== LD24714p (Prp40), Drosophila melanogaster ==

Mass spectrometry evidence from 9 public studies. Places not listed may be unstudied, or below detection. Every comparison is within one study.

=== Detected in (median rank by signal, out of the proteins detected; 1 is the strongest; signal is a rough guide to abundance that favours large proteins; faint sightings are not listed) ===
- S2R+ cells — rank 1600 of 4200 (1 study)
- head — rank 3400 of 5800 (2 studies, 3300 to 3600)
- larva — rank 3200 of 5000 (1 study)
- testis — rank 4000 of 5700 (1 study)
- prepupa — rank 4500 of 6900 (1 study)

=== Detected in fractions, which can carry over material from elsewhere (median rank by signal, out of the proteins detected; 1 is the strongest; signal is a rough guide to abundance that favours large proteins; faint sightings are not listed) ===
- embryo, nucleus — rank 320 of 3600 (1 study)
- L2-4 cells, final pellet — rank 470 of 3300 (1 study)

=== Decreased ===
- P. entomophila infection (6 h) vs uninfected [dissected guts of adult male Drosophila melanogaster]: 1.6-fold (n=5)
- P. entomophila infection (16 h) vs uninfected [dissected guts of adult male Drosophila melanogaster]: 1.6-fold (n=5)
- P. entomophila infection (16 h) vs uninfected [dissected guts of adult female Drosophila melanogaster]: 1.6-fold (n=5)

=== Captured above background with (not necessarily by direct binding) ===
- formaldehyde crosslinked vs non-crosslinked [oligo-dT polyA+ RNA pull-downs from Drosophila S2 cells]: 6.4-fold (n=3)